# SKA complex subunit 3 (Ska3) in Mus musculus

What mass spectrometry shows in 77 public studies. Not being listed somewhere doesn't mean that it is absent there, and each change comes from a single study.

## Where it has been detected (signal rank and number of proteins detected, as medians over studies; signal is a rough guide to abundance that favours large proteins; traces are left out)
IMG microglial cells  no. 1700 of 8100 (1 study)
E0771 cells  no. 2300 of 6000 (1 study)
late 2-cell embryo  no. 2200 of 5200 (2 studies, 2000 to 2400)
CGR8 cells  no. 2600 of 6000 (1 study)
morula  no. 2200 of 4300 (2 studies, 1800 to 2700)
embryonic stem cells  no. 2600 of 5200 (21 studies, middle half 2500 to 3400)
lung adenocarcinoma cells  no. 2700 of 5500 (1 study)
lymph node T cells  no. 3000 of 7000 (1 study)
late 1-cell embryo  no. 2700 of 5200 (2 studies, 2500 to 2800)
gastruloids  no. 2800 of 5000 (1 study)
oocytes  no. 2400 of 3600 (2 studies)
embryonic fibroblasts  no. 3400 of 6700 (8 studies, middle half 3200 to 4500)
embryo  no. 3100 of 5400 (2 studies, 2800 to 3300)
MutuDC cells  no. 3500 of 6400 (1 study)
immortalized bone marrow-derived macrophages  no. 3000 of 4900 (1 study)
MII oocytes  no. 3200 of 5200 (2 studies, 2700 to 3600)
ML-1 cells  no. 3700 of 7000 (1 study)
retinal progenitor cells  no. 3100 of 4700 (1 study)
spermatocytes  no. 3800 of 7000 (1 study)
spermatogonia  no. 3900 of 7300 (1 study)
head  no. 3600 of 5800 (1 study)
mini-oocytes  no. 3700 of 6000 (1 study)
CD8+ T cells  no. 4000 of 7100 (3 studies, 3300 to 4400)
MH22a cells  no. 3800 of 6300 (1 study)
iKras PDAC cells  no. 3500 of 5100 (1 study)
Th2 cells  no. 4200 of 7200 (2 studies, 3700 to 4600)
mIMCD3 cells  no. 3700 of 5500 (1 study)
NIH-3T3 cells  no. 4100 of 6200 (2 studies, 3600 to 4600)
posterior presomitic mesoderm  no. 4600 of 7400 (1 study)
anterior presomitic mesoderm  no. 4700 of 7500 (1 study)
pluripotent stem cells  no. 4600 of 7000 (1 study)
somites  no. 5000 of 7500 (1 study)
blood progenitor cells  no. 5400 of 8300 (1 study)

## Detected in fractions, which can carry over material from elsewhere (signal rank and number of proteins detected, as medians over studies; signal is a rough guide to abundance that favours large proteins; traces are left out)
embryonic stem cells, nucleus  no. 1800 of 6700 (1 study)

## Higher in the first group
B cells purified from lymph nodes of adult C57BL/6 mice | anti-CD40 + IL-4 (40 h) vs naive | quantified only in CD40 + IL-4 (n=3)
B cells purified from lymph nodes of adult C57BL/6 mice | anti-IgM (40 h) vs naive | quantified only in IgM (n=3)
B cells purified from lymph nodes of adult C57BL/6 mice | anti-IgM + anti-CD40 (40 h) vs naive | quantified only in IgM + CD40 (n=3)
B cells purified from lymph nodes of adult C57BL/6 mice | anti-IgM + anti-CD40 + IL-4 (40 h) vs naive | quantified only in IgM + CD40 + IL-4 (n=3)
B cells purified from lymph nodes of adult C57BL/6 mice | anti-IgM + IL-4 (40 h) vs naive | quantified only in IgM + IL-4 (n=3)
activated OT-1 CD8 T cells expanded in culture from mouse lymph nodes, fixed and sorted by cell cycle phase | S phase vs late G1 phase | 2.1x (n=3)
activated OT-1 CD8 T cells expanded in culture from mouse lymph nodes, fixed and sorted by cell cycle phase | G2 and M phase vs late G1 phase | 2.6x (n=3)
CD8+ T cells from wild-type mice | CD3/CD28 stimulation for 48 h vs not stimulated, Foxk1 knockout | quantified only in KO 48 h (n=4)
mouse embryonic stem cells (E14TG2a) differentiated towards epiblast-like cells | 24 h of epiblast-like cell induction vs untreated | 1.8x (n=4)
mouse embryonic stem cells (E14TG2a) differentiated towards epiblast-like cells | 48 h of epiblast-like cell induction vs untreated | 1.8x (n=4)
mouse E14Tg2a embryonic stem cells | epiblast-like stem cells (72 h) vs 2iL ground state | 1.8x (n=3)
mouse E14Tg2a embryonic stem cells | 2iL to serum/LIF for 3 days vs 2iL | 1.7x (n=3)
epiblast-like cells differentiated for 48 h from mouse J1 embryonic stem cells vs naive mouse J1 embryonic stem cells cultured in 2i/LIF | epiblast-like cells (48 h differentiation) vs naive embryonic stem cells, both wild type | 2.6x (n=3)
mouse NIH3T3 fibroblasts, fixed and sorted by cell cycle phase | G2 and M phase vs G1 phase | 5.2x (n=4)
oocytes isolated from mouse ovaries | postnatal day 5 vs day 2 | 1.7x (n=6)
oocytes isolated from mouse ovaries | postnatal day 15 vs day 10 | 2.7x (n=6)
RAW264.7-Dox-Cas9 mouse macrophage cells with Cas9 induced by doxycycline | Psmb7 knockout vs ROSA control knockout, both stimulated with LPS | 2.1x (n=3)

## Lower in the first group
primary B cells from mouse lymph nodes, activated in culture | rapamycin vs no rapamycin, both with anti-IgM + anti-CD40 + IL-4 | quantified only in IgM+CD40+IL-4 (n=3)
splenic CD23+ B cells from mice, purified and stimulated in vitro | TLR9 ligand added vs none, in wild-type B cells stimulated with anti-IgM and anti-CD40 | 2.1x (n=4)
splenic CD23+ B cells from mice, purified and stimulated in vitro | TLR9 ligand added vs none, in Rock1 knockout B cells stimulated with anti-IgM and anti-CD40 | 2.1x (n=4)
subcellular fractions of mouse Ba/F3 cells expressing FLT3-ITD in the juxtamembrane domain | midostaurin (100 nM, 24 h) vs untreated | 2.2x (n=3)
membrane fraction of bone marrow cells from INR leukemic mice cultured ex vivo | methyl beta-cyclodextrin (6 h) vs vehicle | 1.6x (n=3)
cultured Kras-driven mouse cancer cells (PMXS vector control line) | 24 h starvation vs untreated | 1.4x (n=3)
mouse CD8 T cells activated and expanded in culture for 8 days | SGC-0946 vs DMSO | 1.6x (n=4)
mouse embryonic fibroblasts and early iPSC colonies during reprogramming with Yamanaka factors | CYLD-deficient vs wild-type, day 3 of reprogramming | 5.3x (n=3)
mouse EPP2 pancreatic cancer cells with doxycycline-induced Cas9 | Elp3 knockout vs control, both DMSO | 1.5x (n=5)
mouse EPP2 pancreatic cancer cells with doxycycline-induced Cas9 | 50 nM rapamycin (40 h) vs DMSO in control cells | 1.6x (n=5)
mouse EPP2 pancreatic cancer cells with doxycycline-induced Cas9 | Elp3 knockout vs control, both with 50 nM rapamycin | 1.9x (n=5)
mouse EPP2 pancreatic cancer cells with doxycycline-induced Cas9 | 50 nM rapamycin (40 h) vs DMSO in Ctu1 knockout cells | 1.8x (n=5)
mouse EPP2 pancreatic cancer cells with doxycycline-induced Cas9 | 50 nM rapamycin (40 h) vs DMSO in Elp3 knockout cells | 2x (n=5)
mouse embryonic stem cell-derived gastruloids | 72 h vs 0 h | 1.6x (n=3)
mouse embryonic stem cell-derived gastruloids | 96 h vs 0 h | 2x (n=3)
mouse embryonic stem cell-derived gastruloids | 120 h vs 0 h | 2.3x (n=3)
cultured primary mouse mast cells | IgE and IL-4 vs untreated | 1.5x (n=4)
cultured primary mouse mast cells | IgE and IL-33 vs untreated | 2x (n=4)
cultured primary mouse mast cells | IL-4 and IL-33 vs untreated | 2x (n=4)
cultured primary mouse mast cells | IgE, IL-4 and IL-33 vs untreated | 5.2x (n=4)
MutuDC dendritic cell line from mouse | CpG vs mock | 2.1x (n=3)
RAW264.7-Dox-Cas9 mouse macrophage cells with Cas9 induced by doxycycline | LPS vs untreated, in ROSA control knockout cells | 2.3x (n=3)
sorted male germ cells from mouse testis | round spermatids vs late diplotene spermatocytes | 2.2x (n=3)
sorted male germ cells from mouse testis | zygotene vs leptotene spermatocytes | 1.6x (n=3)
sorted male germ cells from mouse testis | early diplotene vs late pachytene spermatocytes | 2.7x (n=3)
splenic B cells from adult C57BL/6J mice | fluvastatin pre-treatment vs none, both LPS + IL-4 in normal medium | 2.4x (n=4)

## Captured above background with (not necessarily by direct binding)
streptavidin pull-downs of biotinylated proteins from nuclei of mouse embryonic stem cells | full-length ZFP57-TurboID pull-down vs TurboID alone | 4.2x (n=4)
streptavidin pull-downs of TurboID-biotinylated proteins from mouse N2a neuroblastoma cells stably expressing TurboID, labelled with 50 µM biotin for 30 min | BIN1 isoform 1-TurboID vs cytosolic TurboID proximity labeling | 2.1x (n=3)

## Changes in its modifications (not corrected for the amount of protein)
S144 phosphorylation (Q8C263): Erk1-knockout, Erk2-null mouse embryonic stem cells expressing analogue-sensitive Erk2 Q103A and inducible cRAF-ErT2 | 4OHT induction of cRAF-ErT2 (2 h) vs non-induced, both with DMSO | 2.1x higher (n=3)
S144 phosphorylation (Q8C263): Erk1-knockout, Erk2-null mouse embryonic stem cells expressing analogue-sensitive Erk2 Q103A and inducible cRAF-ErT2 | 1-NM-PP1 vs DMSO pretreatment, both with 4OHT induction | 1.6x lower (n=3)
S154 phosphorylation (Q8C263): mouse embryonic stem cells (E14TG2a) differentiated towards epiblast-like cells | 5 min of epiblast-like cell induction vs untreated | 3.8x higher (n=4)
S154 phosphorylation (Q8C263): mouse embryonic stem cells (E14TG2a) differentiated towards epiblast-like cells | 30 min of epiblast-like cell induction vs untreated | 3.9x higher (n=4)
S154 phosphorylation (Q8C263): mouse embryonic stem cells (E14TG2a) differentiated towards epiblast-like cells | 1 h of epiblast-like cell induction vs untreated | 3x higher (n=4)
S154 phosphorylation (Q8C263): Erk1-knockout, Erk2-null mouse embryonic stem cells expressing analogue-sensitive Erk2 Q103A and inducible cRAF-ErT2 | 4OHT induction of cRAF-ErT2 (2 h) vs non-induced, both with DMSO | 1.9x higher (n=3)
S154 phosphorylation (Q8C263): Erk1-knockout, Erk2-null mouse embryonic stem cells expressing analogue-sensitive Erk2 Q103A and inducible cRAF-ErT2 | 1-NM-PP1 vs DMSO pretreatment, both with 4OHT induction | 1.4x lower (n=3)
S154 phosphorylation (Q8C263): mouse NIH3T3 cell clones stably expressing human Erk1 | BVD-523 vs no inhibitor, Erk1 R84S, day 3 | 2.4x lower (n=3)
S154 phosphorylation (Q8C263): mouse NMuMG mammary epithelial cells stably expressing the indicated construct | Fgfr2 lacking exon 18 overexpression vs GFP | 1.7x higher (n=4)
T189 phosphorylation (Q8C263): mouse embryonic stem cells grown in SILAC medium | etoposide (0.5 µM, 4 h) vs untreated | 3.5x lower (n=2)
T189 and/or T202 phosphorylation (Q8C263): Erk1-knockout, Erk2-null mouse embryonic stem cells expressing analogue-sensitive Erk2 Q103A and inducible cRAF-ErT2 | 4OHT induction of cRAF-ErT2 (2 h) vs non-induced, both with DMSO | 1.4x higher (n=3)